## (thale cress) hypothetical protein (At1g14960) in Arabidopsis thaliana

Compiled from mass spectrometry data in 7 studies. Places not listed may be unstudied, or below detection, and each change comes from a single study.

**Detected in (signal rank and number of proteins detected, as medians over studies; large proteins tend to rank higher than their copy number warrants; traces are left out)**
- root — no. 1200 of 7600 (3 studies, 400 to 1700)
- seedling — no. 2300 of 6100 (3 studies, 800 to 3900)

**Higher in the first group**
- Arabidopsis thaliana Col-0 plants; nitrogen starvation vs control with nitrogen: 3.8x (n=4)
- Arabidopsis thaliana plants; nitrogen starvation vs control with nitrogen, in atg5 knockout: 1.7x (n=4)
- Arabidopsis thaliana plants; nitrogen starvation vs control with nitrogen, in atg7 knockout: 1.5x (n=4)

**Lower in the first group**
- roots of 11-day-old Arabidopsis thaliana seedlings; 10 mM KNO3 vs 1 mM KNO3, in nlp7 mutant: 3.1x (n=4)